== Perforin-1 (PRF1), Homo sapiens ==

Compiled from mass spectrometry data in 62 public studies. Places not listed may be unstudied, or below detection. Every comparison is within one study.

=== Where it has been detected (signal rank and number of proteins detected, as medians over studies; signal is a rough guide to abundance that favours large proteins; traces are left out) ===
* cerebellar cortex  no. 91 of 790 (1 study)
* dorsal subventricular zone  no. 110 of 770 (1 study)
* cerebellar white matter  no. 120 of 890 (1 study)
* lateral ganglionic eminence  no. 110 of 770 (1 study)
* subplate  no. 120 of 830 (1 study)
* spinal cord  no. 120 of 820 (1 study)
* medial ganglionic eminence  no. 140 of 760 (1 study)
* striatum  no. 140 of 840 (1 study)
* CD8+ CAR-T cells  no. 570 of 6400 (1 study)
* CD8+ T cells  no. 510 of 2600 (3 studies, 240 to 1100)
* peripheral blood mononuclear cells  no. 830 of 5900 (5 studies, 220 to 1800)
* CD3+ T cells  no. 690 of 3100 (1 study)
* low-density neutrophils  no. 730 of 3100 (1 study)
* skull  no. 800 of 3300 (1 study)
* T cells  no. 1100 of 4200 (4 studies, 680 to 1500)
* CD4+CCR6+ T cells  no. 1400 of 5000 (1 study)
* CD8+ T cell clones  no. 1200 of 2800 (1 study)
* intermediate monocytes  no. 1600 of 4100 (1 study)
* decidua  no. 1100 of 1900 (1 study)
* AML blasts  no. 1800 of 5000 (1 study)
* peripheral blood leukemia cells  no. 2000 of 5600 (3 studies, 2000 to 2500)
* lymphoma cell lines  no. 2600 of 9100 (1 study)
* peripheral blood AML blasts  no. 2000 of 5500 (1 study)
* CD4+ T cells  no. 2400 of 7700 (3 studies, 1100 to 4100)
* CD4+ CAR-T cells  no. 2000 of 5100 (1 study)
* skull bone marrow  no. 2200 of 4300 (1 study)
* melanoma  no. 3000 of 7300 (1 study)
* SW480 cells  no. 3000 of 6900 (7 studies, 890 to 5400)
* blood  no. 2200 of 3400 (1 study)
* bone marrow plasma cells  no. 3200 of 5900 (1 study)
* lung  no. 3700 of 7300 (4 studies, 1500 to 5400)
* AML cells  no. 3500 of 6000 (1 study)
* blood neutrophils  no. 3300 of 5000 (1 study)
* SW620 cells  no. 4000 of 7200 (2 studies, 3200 to 4700)
* liver  no. 3600 of 5600 (3 studies, 2200 to 3900)
* TEX cells  no. 4200 of 6800 (1 study)
* lung tumor  no. 4500 of 6800 (2 studies, 4200 to 4800)

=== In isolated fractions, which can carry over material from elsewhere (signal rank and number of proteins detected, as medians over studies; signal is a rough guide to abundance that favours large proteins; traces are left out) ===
* natural killer cells, extracellular vesicles  no. 110 of 700 (1 study)
* SW480 cells, extracellular vesicles  no. 200 of 2000 (1 study)
* SW480 cells, culture medium  no. 400 of 3700 (2 studies, 340 to 470)
* primary NK cells, extracellular vesicles  no. 470 of 1700 (1 study)
* HT-29 cells, extracellular vesicles  no. 680 of 2300 (1 study)

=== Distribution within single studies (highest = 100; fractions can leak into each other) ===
* Kupffer cells 100
* TALL-104 cells 100, MOLT-16 cells 70, MOLT-17 cells 41, COG-LL-332h cells 38, down to Kasumi-2 cells 1
* stromal vascular fraction 100

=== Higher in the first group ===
* lysosomes isolated by Lyso-IP from human K562 CRISPRi cells (total lysosomal extract) | MYLIP knockdown vs non-targeting control | 1.9-fold (n=3)
* lysosomes isolated by Lyso-IP from human K562 CRISPRi cells (total lysosomal extract) | ATP6V1E1 knockdown vs non-targeting control | 2.3-fold (n=3)
* human SW620 colorectal adenocarcinoma cells vs human SW480 colorectal adenocarcinoma cells | SW620 vs SW480 cells | 1.7-fold (n=3)

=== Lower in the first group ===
* surgically resected breast tissue from patients with triple-negative breast cancer | triple-negative breast tumor vs matched adjacent non-tumor tissue | 2.4-fold (n=9)
* lung tissue of non-small cell lung cancer patients | lung tumor vs normal tumor-adjacent tissue | 2.6-fold (n=25)

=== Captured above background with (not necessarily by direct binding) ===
* anti-HA pull-downs from human cultured cells arrested in mitosis with nocodazole and treated with BI-2536 | PLK1-3HA pull-down vs control pull-down | quantified only in PLK1-3HA (n=6)

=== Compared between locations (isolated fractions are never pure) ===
* archival FFPE triple-negative breast cancer tissue, laser-microdissected cellular neighborhoods | immune-enriched vs tumor-enriched cellular neighborhood | 5.3-fold higher (n=4)
* Homo sapiens CD4+ T cells | membrane/organelle fraction vs cytosol, resting cells | 1.6-fold higher (n=3)
* Homo sapiens | CD8+ T cells vs B cells | quantified only in CD8 T cells (n=4)
* Homo sapiens | monocytes vs CD8+ T cells | quantified only in CD8 T cells (n=4)